== ARC1, tRNA-aminoacylation cofactor ARC1 in Saccharomyces cerevisiae [P46672] ==

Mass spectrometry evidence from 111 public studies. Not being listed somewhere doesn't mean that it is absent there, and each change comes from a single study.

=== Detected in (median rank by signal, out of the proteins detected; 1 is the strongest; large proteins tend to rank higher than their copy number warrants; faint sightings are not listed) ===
  cultured cells — no. 220 of 2800 (97 studies, middle half 180 to 290)
  colonies — no. 330 of 2500 (1 study)
  meiotic cells — no. 340 of 2600 (1 study)
  yeast bread (Triticum aestivum with Saccharomyces cerevisiae) — no. 740 of 1400 (1 study)

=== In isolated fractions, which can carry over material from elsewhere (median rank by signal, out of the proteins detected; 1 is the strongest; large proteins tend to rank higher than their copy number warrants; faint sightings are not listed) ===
  cultured cells, soluble fraction — no. 180 of 2700 (3 studies, 120 to 200)
  cultured cells, cytosol — no. 200 of 2600 (1 study)
  cultured cells, insoluble fraction — no. 310 of 3000 (2 studies, 250 to 380)
  cultured cells, ribosomes — no. 250 of 1900 (1 study)
  cultured cells, nucleus — no. 460 of 3400 (2 studies, 320 to 610)
  cultured cells, polysome fraction F2 (disomes) — no. 250 of 920 (1 study)
  cultured cells, monosome fraction F1 — no. 270 of 1000 (1 study)
  cultured cells, chromatin — no. 580 of 4300 (2 studies, 540 to 610)
  cultured cells, 24,000 g pellet — no. 530 of 3400 (1 study)
  cultured cells, 12,000 g pellet — no. 550 of 3600 (1 study)
  cultured cells, 1,000 g pellet — no. 620 of 3900 (1 study)
  cultured cells, 3,000 g pellet — no. 640 of 3900 (1 study)
  cultured cells, 6,000 g pellet — no. 760 of 4000 (1 study)
  cultured cells, mitochondria — no. 700 of 2800 (3 studies, 500 to 810)

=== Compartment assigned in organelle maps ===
  cytosol — yeast cells

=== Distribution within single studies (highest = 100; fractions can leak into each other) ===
  fractions of cultured cells: whole 100, crude membranes 16, ER membranes, Rtn1 immunoisolation 10, carbonate-washed membranes 5
  fractions of cultured cells: cytosol 100, 3,000 g pellet 27, 1,000 g pellet 25, 12,000 g pellet 21, down to 78,000 g pellet 7

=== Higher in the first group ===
  nitrogen limitation (C/N 30) vs carbon limitation, in Saccharomyces cerevisiae chemostat cultures at dilution rate 0.2 per hour: 2x (n=2)
  nitrogen limitation (C/N 50) vs carbon limitation, in Saccharomyces cerevisiae chemostat cultures at dilution rate 0.2 per hour: 3.1x (n=2)
  nitrogen limitation (C/N 115) vs carbon limitation, in Saccharomyces cerevisiae chemostat cultures at dilution rate 0.2 per hour: 2.9x (n=2)
  42 °C for 60 min vs 25 °C, Hsf1-depleted Msn2/4-deleted cells, in Saccharomyces cerevisiae cells: 2x (n=3)
  42 °C for 30 min vs 25 °C, Hsf1-depleted Msn2/4-deleted cells, in Saccharomyces cerevisiae anchor-away strain cells: 1.8x (n=3)
  Hsf1 depletion with Msn2/Msn4 deletion vs control strain, at 42 °C for 30 min, in Saccharomyces cerevisiae anchor-away strain cells: 1.5x (n=3)
  0.45 mM H2O2 (15 min) vs untreated, monosome fraction, in sucrose gradient fractions of formaldehyde-crosslinked cytoplasmic extracts from Saccharomyces cerevisiae BY4741 cells: 1.5x (n=4)
  10 mM 3-AT (15 min) vs untreated, monosome fraction, in sucrose gradient fractions of formaldehyde-crosslinked cytoplasmic extracts from Saccharomyces cerevisiae BY4741 cells: 1.8x (n=4)
  desiccated and rehydrated soluble fraction vs total lysate, in clarified lysate of Saccharomyces cerevisiae BY4742 cells from log-phase culture: 1.6x (n=3)

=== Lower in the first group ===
  46 °C for 30 min vs 25 °C, in soluble fraction of Saccharomyces cerevisiae cultures: 2.3x (n=3)
  ethanol vs glucose as carbon source, wild type, in Saccharomyces cerevisiae cells: 1.5x (n=4)

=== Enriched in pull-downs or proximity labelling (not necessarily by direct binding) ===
  His-Hsc82 pull-down vs untagged strain pull-down, in cobalt-affinity pull-downs from UV-irradiated Saccharomyces cerevisiae W303 cells: 2.1x (n=3)
  Stm1 pull-down vs GFP control pull-down, in anti-c-Myc pull-downs from Saccharomyces cerevisiae cells treated with cycloheximide: quantified only in Stm1 full-length (n=3)

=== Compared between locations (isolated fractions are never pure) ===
  pellet vs supernatant fraction, unstressed, in high-speed sedimentation fractions of cross-linked lysate of Saccharomyces cerevisiae cells expressing Myc-tagged Tpk3: 29x lower (n=3)
  Elo3-isolated ER membranes vs whole cell lysate, in Saccharomyces cerevisiae cells expressing Elo3 bait grown in SCD complete medium: 5.7x lower (n=3)
  Rtn1-isolated ER membranes vs whole cell lysate, in Saccharomyces cerevisiae cells expressing Rtn1 bait grown in SCD complete medium: 5.2x lower (n=3)